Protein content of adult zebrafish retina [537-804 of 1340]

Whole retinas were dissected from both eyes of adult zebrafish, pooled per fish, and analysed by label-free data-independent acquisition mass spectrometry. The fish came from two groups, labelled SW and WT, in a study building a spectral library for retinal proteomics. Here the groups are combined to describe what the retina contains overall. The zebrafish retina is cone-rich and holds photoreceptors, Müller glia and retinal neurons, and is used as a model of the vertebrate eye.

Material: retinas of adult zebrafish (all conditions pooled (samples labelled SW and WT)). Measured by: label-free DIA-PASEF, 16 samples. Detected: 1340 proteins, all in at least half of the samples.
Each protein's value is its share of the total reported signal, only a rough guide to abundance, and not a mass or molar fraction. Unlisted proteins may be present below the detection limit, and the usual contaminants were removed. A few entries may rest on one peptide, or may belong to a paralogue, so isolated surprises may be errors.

pgam5 (Serine/threonine-protein phosphatase PGAM5, mitochondrial) [Q502L2]: 0.015%; ccdc40 (Coiled-coil domain-containing protein 40) [Q56A40]: 0.015%; ranbp9 (Ran-binding protein 9) [A1L252]: 0.015%; bcl7a (B-cell CLL/lymphoma 7 protein family member A) [Q5XFY4]: 0.015%; marcksl1a (MARCKS-related protein 1-A) [Q6PD99]: 0.015%; hdgfl2 (Hepatoma-derived growth factor-related protein 2) [Q5XXA7]: 0.015%; timm10 (Mitochondrial import inner membrane translocase subunit Tim10) [Q6DI06]: 0.015%; ldhd (Probable D-lactate dehydrogenase, mitochondrial) [F1QXM5]: 0.015%; isca1 (Iron-sulfur cluster assembly 1 homolog, mitochondrial) [Q4QRC6]: 0.015%; apip (Methylthioribulose-1-phosphate dehydratase) [Q66I75]: 0.015%; mrpl4 (Large ribosomal subunit protein uL4m) [Q503X2]: 0.015%; usp48 (Ubiquitin carboxyl-terminal hydrolase 48) [A0A0R4IB93]: 0.015%; zgc:56556 (UPF0489 protein C5orf22 homolog) [Q7SZF1]: 0.015%.
ube2v2 (Ubiquitin-conjugating enzyme E2 variant 2) [Q6PEH5]: 0.015%; emsy (BRCA2-interacting transcriptional repressor EMSY) [Q7ZUV7]: 0.015%; actr2b (Actin-related protein 2-B) [Q56A35]: 0.015%; mab21l1 (Putative nucleotidyltransferase MAB21L1) [Q6NYB4]: 0.014%; leng8 (Leukocyte receptor cluster member 8 homolog) [A4QNR8]: 0.014%; wdr82 (WD repeat-containing protein 82) [Q6NV31]: 0.014%; mesd (LRP chaperone MESD) [A1L243]: 0.014%; ndufaf3 (NADH dehydrogenase [ubiquinone] 1 alpha subcomplex assembly factor 3) [A1L1F1]: 0.014%; dip2ba (Disco-interacting protein 2 homolog B-A) [Q6NVJ5]: 0.014%; hpx (Hemopexin) [Q6PHG2]: 0.014%; rhoab (Rho-related GTP-binding protein RhoA-B) [Q6DHM9]: 0.014%; rbbp7 (Histone-binding protein RBBP7) [Q7ZTY4]: 0.014%; rpa1 (Replication protein A 70 kDa DNA-binding subunit) [Q6NY74]: 0.014%.
yju2 (Splicing factor YJU2) [A8WHR3]: 0.014%; jupa (Junction plakoglobin a) [Q9PVF7]: 0.014%; lyrm9 (LYR motif-containing protein 9) [B3DFV0]: 0.014%; acy3.2 (N-acyl-aromatic-L-amino acid amidohydrolase (carboxylate-forming) B) [Q6DHQ3]: 0.014%; efr3b (Protein EFR3 homolog B) [Q5SPP5]: 0.014%; chmp3 (Charged multivesicular body protein 3) [Q6NY88]: 0.014%; ttc39c (Tetratricopeptide repeat protein 39C) [Q1LXE6]: 0.014%; ubl5 (Ubiquitin-like protein 5) [Q7SXF2]: 0.014%; pcmt (Protein-L-isoaspartate(D-aspartate) O-methyltransferase) [Q92047]: 0.014%; smurf2 (E3 ubiquitin-protein ligase SMURF2) [A9JRZ0]: 0.014%; hsdl1 (Inactive hydroxysteroid dehydrogenase-like protein 1) [A5WWC6]: 0.014%; lnpka (Endoplasmic reticulum junction formation protein lunapark-A) [Q7ZU80]: 0.014%; crbn (Protein cereblon) [Q68EH9]: 0.014%.
tmem161a (Transmembrane protein 161A) [Q0V947]: 0.013%; rdh10a (Retinol dehydrogenase 10-A) [A1L1W4]: 0.013%; clvs2 (Clavesin-2) [Q5SPP0]: 0.013%; si:dkey-29f10.1 (Protein C10) [Q6TH01]: 0.013%; il1rapl1a (Interleukin-1 receptor accessory protein-like 1-A) [B6ZK76]: 0.013%; mix23 (Protein MIX23) [Q6PBK1]: 0.013%; rxrbb (Retinoic acid receptor RXR-beta-B) [Q90417]: 0.013%; lin54 (Protein lin-54 homolog) [Q08CM4]: 0.013%; naa50 (N-alpha-acetyltransferase 50) [Q6DBY2]: 0.013%; hsd11b1l (Hydroxysteroid 11-beta-dehydrogenase 1-like protein) [Q6PUF3]: 0.013%; pcif1 (mRNA (2'-O-methyladenosine-N(6)-)-methyltransferase) [A0A0R4IKJ1]: 0.013%; surf4 (Surfeit locus protein 4) [Q7SZQ7]: 0.013%; faah2a (Fatty-acid amide hydrolase 2-A) [Q6DH69]: 0.013%.
psmg2 (Proteasome assembly chaperone 2) [Q1LXS2]: 0.013%; brd4 (Bromodomain-containing protein 4) [F1R5H6]: 0.013%; sdhaf2 (Succinate dehydrogenase assembly factor 2, mitochondrial) [A3KP74]: 0.013%; cfap36 (Cilia- and flagella-associated protein 36) [Q1RM35]: 0.013%; cenpa (Histone H3-like centromeric protein A) [Q803H4]: 0.013%; zbtb8os (Protein archease) [Q566V0]: 0.013%; ndufaf5 (Arginine-hydroxylase NDUFAF5, mitochondrial) [A3KP37]: 0.013%; flvcr2a (Choline/ethanolamine transporter flvcr2a) [A0A0R4ILB2]: 0.013%; med8 (Mediator of RNA polymerase II transcription subunit 8) [Q6NYT1]: 0.013%; mtfp1 (Mitochondrial fission process protein 1) [Q6PCS6]: 0.013%; rhot2 (Mitochondrial Rho GTPase 2) [Q32LU1]: 0.012%; get1 (Guided entry of tail-anchored proteins factor 1) [Q6DRM0]: 0.012%; fads2 (Acyl-CoA 6-desaturase) [Q9DEX7]: 0.012%.
taf1b (TATA box-binding protein-associated factor RNA polymerase I subunit B) [F1R3W0]: 0.012%; prkar1aa (cAMP-dependent protein kinase type I-alpha regulatory subunit) [Q5I0F6]: 0.012%; tmem106b (Transmembrane protein 106B) [Q1LWC2]: 0.012%; smyd2a (N-lysine methyltransferase SMYD2-A) [Q5BJI7]: 0.012%; thnsl2 (Threonine synthase-like 2) [Q2YDP8]: 0.012%; pspc1 (Paraspeckle component 1) [Q1JPY8]: 0.012%; supv3l1 (ATP-dependent RNA helicase SUPV3L1, mitochondrial) [A4IG62]: 0.012%; xirp1 (Xin actin-binding repeat-containing protein 1) [Q5PZ43]: 0.012%; myo1d (Unconventional myosin-Id) [E7F9L8]: 0.012%; ubtd2 (Ubiquitin domain-containing protein 2) [Q6DG43]: 0.012%; paf1 (RNA polymerase II-associated factor 1 homolog) [Q4U0S5]: 0.012%; pdxdc1 (Pyridoxal-dependent decarboxylase domain-containing protein 1) [Q66HY8]: 0.012%; sfxn4 (Sideroflexin-4) [A8E7G5]: 0.012%.
hsd17b12b (Very-long-chain 3-oxoacyl-CoA reductase-B) [Q6QA33]: 0.012%; npl (N-acetylneuraminate lyase) [Q6NYR8]: 0.012%; naxd (ATP-dependent (S)-NAD(P)H-hydrate dehydratase) [F1Q575]: 0.012%; ube2z (Ubiquitin-conjugating enzyme E2 Z) [Q6DG60]: 0.012%; borcs5 (BLOC-1-related complex subunit 5) [Q5XIX8]: 0.012%; cops8 (COP9 signalosome complex subunit 8) [Q7ZUZ0]: 0.012%; p33monox (Putative monooxygenase p33MONOX) [A4QNZ7]: 0.012%; mcu (Calcium uniporter protein, mitochondrial) [Q08BI9]: 0.012%; unc50 (Protein unc-50 homolog) [Q7ZUU1]: 0.012%; Eva1a (Protein eva-1 homolog A) [Q08CB3]: 0.012%; gja1 (Gap junction alpha-1 protein) [O57474]: 0.012%; trio (Triple functional domain protein) [Q1LUA6]: 0.012%; mettl26 (Methyltransferase-like 26) [Q7ZVJ8]: 0.012%.
gpkow (G-patch domain and KOW motifs-containing protein) [Q90X38]: 0.012%; ivns1abpa (Influenza virus NS1A-binding protein homolog A) [Q5RG82]: 0.012%; pno1 (RNA-binding protein PNO1) [Q6VEU3]: 0.011%; nudcd1 (NudC domain-containing protein 1) [Q503C8]: 0.011%; zgc:113036 (Uncharacterized protein C18orf19 homolog B) [Q5CZQ0]: 0.011%; dock11 (Dedicator of cytokinesis protein 11) [B0R034]: 0.011%; smap (Small acidic protein) [Q7ZVC9]: 0.011%; aup1 (Lipid droplet-regulating VLDL assembly factor AUP1) [Q6PBN5]: 0.011%; mt-nd2 (NADH-ubiquinone oxidoreductase chain 2) [Q9MIY9]: 0.011%; patl1 (Protein PAT1 homolog 1) [A2RRV3]: 0.011%; clcc1 (Chloride channel CLIC-like protein 1) [A0A2R8Q3S9]: 0.011%; pla2g4a (Cytosolic phospholipase A2) [P50392]: 0.011%; rbm22 (Pre-mRNA-splicing factor RBM22) [Q6NZZ9]: 0.011%.
nrf1 (Nuclear respiratory factor 1) [Q90X44]: 0.011%; uck2a (Uridine-cytidine kinase 2-A) [Q7SYM0]: 0.011%; banp (Protein BANP) [Q502P7]: 0.011%; arl8ba (ADP-ribosylation factor-like protein 8B-A) [Q6NZW8]: 0.011%; rnf2 (E3 ubiquitin-protein ligase RING2) [Q803I4]: 0.011%; apmap (Adipocyte plasma membrane-associated protein) [Q803F5]: 0.011%; vrk1 (Serine/threonine-protein kinase VRK1) [Q7ZUS1]: 0.011%; bpnt2 (Inositol monophosphatase 3) [Q2YDR3]: 0.011%; emc2 (ER membrane protein complex subunit 2) [Q6TGY8]: 0.011%; zgc:65873 (UPF0690 protein C1orf52 homolog) [Q7SZP2]: 0.011%; washc1 (WASH complex subunit 1) [A4IG59]: 0.011%; abtb3b (Ankyrin repeat- and BTB/POZ domain-containing protein 3-B) [P0C7A6]: 0.011%; rilpl2 (RILP-like protein 2) [A4IGC3]: 0.011%.
hddc3 (Guanosine-3',5'-bis(diphosphate) 3'-pyrophosphohydrolase MESH1) [Q568P1]: 0.011%; glod5 (Glyoxalase domain-containing protein 5) [Q502D1]: 0.011%; vps26b (Vacuolar protein sorting-associated protein 26B) [Q7ZV03]: 0.011%; pdcd10b (Programmed cell death protein 10-B) [Q6NWL1]: 0.011%; cpped1 (Serine/threonine-protein phosphatase CPPED1) [Q5U3W0]: 0.011%; yes1 (Tyrosine-protein kinase yes) [A1A5H8]: 0.011%; amdhd2 (N-acetylglucosamine-6-phosphate deacetylase) [Q6P0U0]: 0.011%; baz1b (Tyrosine-protein kinase BAZ1B) [A2BIL7]: 0.011%; armc8 (Armadillo repeat-containing protein 8) [Q05AL1]: 0.011%; mindy1 (Ubiquitin carboxyl-terminal hydrolase MINDY-1) [A3KQS4]: 0.011%; eif4ebp3l (Eukaryotic translation initiation factor 4E-binding protein 3-like) [Q98TT6]: 0.011%; fam76b (Protein FAM76B) [Q6PBM7]: 0.011%; ptdss1 (Phosphatidylserine synthase 1) [Q803C9]: 0.011%.
vps35l (VPS35 endosomal protein-sorting factor-like) [A4VCH4]: 0.011%; tmem132e (Transmembrane protein 132E) [L7VG99]: 0.011%; opn4l (Melanopsin-like) [Q1JPS6]: 0.011%; pi4kb (Phosphatidylinositol 4-kinase beta) [Q49GP3]: 0.011%; trip10 (Cdc42-interacting protein 4 homolog) [Q5U3Q6]: 0.011%; txndc17 (Thioredoxin domain-containing protein 17) [Q6DBT3]: 0.011%; acbd5a (Acyl-CoA-binding domain-containing protein 5A) [Q502L1]: 0.011%; nup88 (Nucleoporin 88) [A2CEI4]: 0.011%; exoc7 (Exocyst complex component 7) [E7FC72]: 0.011%; tpp1 (Tripeptidyl-peptidase 1) [F8W2M8]: 0.011%; pes (Pescadillo) [P79741]: 0.01%; nup85 (Nuclear pore complex protein Nup85) [Q6DBY0]: 0.01%; htra1b (Serine protease HTRA1B) [A9JRB3]: 0.01%.
tmem38b (Trimeric intracellular cation channel type B) [Q7ZVP8]: 0.01%; ints7 (Integrator complex subunit 7) [Q8JGR7]: 0.01%; akr1a1b (Aldo-keto reductase family 1 member A1-B) [Q568L5]: 0.01%; fbxw11a (F-box and WD repeat domain-containing 11-A) [A0A2R8QFQ6]: 0.01%; trappc11 (Trafficking protein particle complex subunit 11) [Q1RLX4]: 0.01%; adrm1b (Proteasomal ubiquitin receptor ADRM1) [Q6NZ09]: 0.01%; pdzd11 (PDZ domain-containing protein 11) [Q6NXB2]: 0.01%; pycr3 (Pyrroline-5-carboxylate reductase 3) [Q5SPD7]: 0.01%; zdhhc20a (Palmitoyltransferase ZDHHC20-A) [F1Q7H8]: 0.01%; ociad1 (OCIA domain-containing protein 1) [Q6NYD7]: 0.01%; cxadr (Coxsackievirus and adenovirus receptor homolog) [Q90Y50]: 0.01%; sept8b (Septin-8-B) [A4FUM1]: 0.01%; bzw1a (eIF5-mimic protein 2-A) [Q6PD83]: 0.01%.
scamp5 (Secretory carrier-associated membrane protein 5) [Q6P0C7]: 0.01%; epd (Ependymin) [P17561]: 0.01%; tmem198ab (Transmembrane protein 198) [Q498W5]: 0.01%; dhcr7 (7-dehydrocholesterol reductase) [Q7SXF1]: 0.01%; gatb (Glutamyl-tRNA(Gln) amidotransferase subunit B, mitochondrial) [Q7T010]: 0.01%; agk (Acylglycerol kinase, mitochondrial) [Q7ZW00]: 0.01%; mpp7 (MAGUK p55 subfamily member 7) [Q6P0D7]: 0.01%; nt5c3 (Cytosolic 5'-nucleotidase 3) [Q7SYN4]: 0.01%; calub (Calumenin-B) [Q7SXV9]: 0.0099%; timm10b (Mitochondrial import inner membrane translocase subunit Tim10 B) [Q568N4]: 0.0099%; plxna3 (Plexin A3) [B0S5N4]: 0.0099%; mtx3 (Metaxin-3) [Q4VBW0]: 0.0099%; enoph1 (Enolase-phosphatase E1) [Q6GMI7]: 0.0099%.
med15 (Mediator of RNA polymerase II transcription subunit 15) [Q7ZVN7]: 0.0099%; washc5 (WASH complex subunit 5) [Q7ZVM1]: 0.0098%; mapk8 (Mitogen-activated protein kinase 8) [Q9DGD9]: 0.0098%; si:ch211-105d11.2 (Uncharacterized protein C18orf19 homolog A) [Q1MTD4]: 0.0098%; coa3a (Cytochrome c oxidase assembly factor 3 homolog, mitochondrial) [A8KB87]: 0.0097%; osgepl1 (tRNA N6-adenosine threonylcarbamoyltransferase, mitochondrial) [Q32LQ3]: 0.0096%; vimp (Selenoprotein S) [Q0VFV6]: 0.0096%; opn1lw1 (Red-sensitive opsin-1) [Q9W6A7]: 0.0095%; pou4f3 (POU domain, class 4, transcription factor 3) [Q90435]: 0.0095%; pcid2 (PCI domain-containing protein 2) [Q5U3P0]: 0.0095%; coq5 (2-methoxy-6-polyprenyl-1,4-benzoquinol methylase, mitochondrial) [Q66L51]: 0.0095%; rab13 (Ras-related protein Rab-13) [Q7T3A4]: 0.0095%; gmppaa (Mannose-1-phosphate guanylyltransferase regulatory subunit alpha-A) [Q6GMK8]: 0.0095%.
golga2 (Golgin subfamily A member 2) [A1IH00]: 0.0094%; nosip (Nitric oxide synthase-interacting protein) [Q5U3S7]: 0.0094%; kti12 (Protein KTI12 homolog) [Q0P457]: 0.0094%; bltp1 (Bridge-like lipid transfer protein family member 1) [A0A0R4IES7]: 0.0093%; aarsd1 (Alanyl-tRNA editing protein Aarsd1) [Q6DEJ5]: 0.0093%; smim8 (Small integral membrane protein 8) [Q502E5]: 0.0093%; cpsf3l (Integrator complex subunit 11) [Q503E1]: 0.0093%; nectin1a (Nectin 1a) [A0A8M2B818]: 0.0093%; wdcp (WD repeat and coiled-coil-containing protein) [Q5RFV8]: 0.0093%; irf2bp2b (Interferon regulatory factor 2-binding protein 2-B) [Q7T2G1]: 0.0092%; bbip1 (BBSome-interacting protein 1) [Q1L8Y6]: 0.0092%; pelo (Protein pelota homolog) [Q7ZWC4]: 0.0091%; hyi (Putative hydroxypyruvate isomerase) [Q7T3H9]: 0.0091%.
bcs1l (Mitochondrial chaperone BCS1) [Q7ZV60]: 0.0091%; vps41 (Vacuolar protein sorting-associated protein 41 homolog) [E7F590]: 0.009%; myo1c (Unconventional myosin-Ic) [A5PF48]: 0.009%; med23 (Mediator of RNA polymerase II transcription subunit 23) [Q5RIW8]: 0.009%; rab11fip4a (Rab11 family-interacting protein 4A) [Q3LGD4]: 0.009%; elp5 (Elongator complex protein 5) [A1A5V9]: 0.0089%; hycc1 (Hyccin) [Q6P121]: 0.0089%; atp23 (Mitochondrial inner membrane protease ATP23 homolog) [A4IGF3]: 0.0089%; timm8a (Mitochondrial import inner membrane translocase subunit Tim8 A) [Q6DEM5]: 0.0089%; vps18 (Vacuolar protein sorting-associated protein 18 homolog) [P59015]: 0.0089%; slc25a25b (Calcium-binding mitochondrial carrier protein SCaMC-2-B) [A2CEQ0]: 0.0088%; lsm12a (Protein LSM12 homolog A) [Q6PBA2]: 0.0088%; tmem231 (Transmembrane protein 231) [Q7T316]: 0.0088%.
pdcl3 (Phosducin-like protein 3) [Q6P268]: 0.0087%; alcama (CD166 antigen homolog A) [Q90460]: 0.0087%; tmem120b (Transmembrane protein 120B) [Q1LY80]: 0.0087%; bsdc1 (BSD domain-containing protein 1) [A2BIJ3]: 0.0087%; ngly1 (Peptide-N(4)-(N-acetyl-beta-glucosaminyl)asparagine amidase) [Q503I8]: 0.0087%; pptc7 (Protein phosphatase PTC7 homolog) [Q5U3N5]: 0.0087%; rgn (Regucalcin) [Q6TLF6]: 0.0087%; jak1 (Tyrosine-protein kinase JAK1) [O12990]: 0.0087%; ppp1r21 (Protein phosphatase 1 regulatory subunit 21) [Q5U3A8]: 0.0086%; agtpbp1 (Cytosolic carboxypeptidase 1) [Q4U2V3]: 0.0086%; nup133 (Nuclear pore complex protein Nup133) [F1QNV4]: 0.0086%; zc3h18 (Zinc finger CCCH domain-containing protein 18) [Q1LUE5]: 0.0086%; msto1 (Protein misato homolog 1) [Q1L908]: 0.0085%.
nrp1a (Neuropilin-1a) [Q8QFX6]: 0.0085%; pcna (Proliferating cell nuclear antigen) [Q9PTP1]: 0.0085%; arpin (Arpin) [Q1LWJ6]: 0.0085%; wdr12 (Ribosome biogenesis protein wdr12) [Q6NX08]: 0.0085%; rps21 (Small ribosomal subunit protein eS21) [Q7ZUG5]: 0.0085%; srrt (Serrate RNA effector molecule homolog) [Q66I22]: 0.0084%; fam50a (Protein FAM50A) [Q568K9]: 0.0084%; mical3a (Protein-methionine sulfoxide oxidase mical3a) [F1QH17]: 0.0084%; slc35b1 (Solute carrier family 35 member B1) [Q66HX0]: 0.0084%; epb41l4a (Band 4.1-like protein 4) [O57457]: 0.0084%; foxo1a/foxo1b (Forkhead box protein O1-A) [A3RK74]: 0.0083%; wdr26 (WD repeat-containing protein 26) [Q5SP67]: 0.0083%; gpt2l (Alanine aminotransferase 2-like) [Q6NYL5]: 0.0083%.
pacsin1b (Protein kinase C and casein kinase substrate in neurons protein 1) [Q4V920]: 0.0083%; sae1 (SUMO-activating enzyme subunit 1) [Q6IQS6]: 0.0083%; igf2bp1 (Insulin-like growth factor 2 mRNA-binding protein 1) [Q08CK7]: 0.0083%; sec61al2/sec61al1 (Protein transport protein Sec61 subunit alpha-like 2) [Q90YL4]: 0.0083%; med24 (Mediator of RNA polymerase II transcription subunit 24) [Q2PW47]: 0.0083%; thyn1 (Thymocyte nuclear protein 1) [Q6PFL8]: 0.0083%; polr2g (DNA-directed RNA polymerase II subunit RPB7) [Q7ZW41]: 0.0083%; kifbp (KIF-binding protein) [A8WE67]: 0.0083%; eif3hb (Eukaryotic translation initiation factor 3 subunit H-B) [Q5PR67]: 0.0082%; zgc:110130 (Mitochondrial fission factor homolog A) [Q503U3]: 0.0082%; mxa (Interferon-induced GTP-binding protein MxA) [Q8JH68]: 0.0082%; yipf6 (Protein YIPF6) [Q6IQ85]: 0.0082%; slc25a35 (Solute carrier family 25 member 35) [A3KPP4]: 0.0082%.
timm9 (Mitochondrial import inner membrane translocase subunit Tim9) [Q9W762]: 0.0081%; ostf1 (Osteoclast-stimulating factor 1) [Q6TGW5]: 0.0081%; vps25 (Vacuolar protein-sorting-associated protein 25) [Q6NWF4]: 0.0081%; npc2 (NPC intracellular cholesterol transporter 2) [Q9DGJ3]: 0.0081%; khdrbs2 (KH domain-containing, RNA-binding, signal transduction-associated protein 2) [Q08BJ2]: 0.0081%; wdr4 (tRNA (guanine-N(7)-)-methyltransferase non-catalytic subunit wdr4) [A4IGH4]: 0.008%; skic8 (Superkiller complex protein 8) [Q6P5M2]: 0.008%; acbd6 (Acyl-CoA-binding domain-containing protein 6) [Q4V8X4]: 0.008%; ints3 (Integrator complex subunit 3) [Q1LXC9]: 0.008%; notch1a (Neurogenic locus notch homolog protein 1) [P46530]: 0.008%; kdm5bb (Lysine-specific demethylase 5B-B) [Q6IQX0]: 0.0079%; mtmr10 (Myotubularin-related protein 10) [A0JMF6]: 0.0079%; dlgap1 (Disks large-associated protein 1) [Q7ZYZ6]: 0.0079%.
zc2hc1a (Zinc finger C2HC domain-containing protein 1A) [Q7SXT7]: 0.0079%; trnt1 (CCA tRNA nucleotidyltransferase 1, mitochondrial) [F6NXI9]: 0.0079%; memo1 (Protein MEMO1) [Q803S3]: 0.0079%; haao (3-hydroxyanthranilate 3,4-dioxygenase) [Q5U3F8]: 0.0079%; chmp4c (Charged multivesicular body protein 4c) [Q6IQ73]: 0.0078%; nubp1 (Cytosolic Fe-S cluster assembly factor nubp1) [Q6P298]: 0.0078%; dicer1 (Endoribonuclease Dicer) [Q6TV19]: 0.0078%; ttc38 (Tetratricopeptide repeat protein 38) [A3KPN8]: 0.0078%.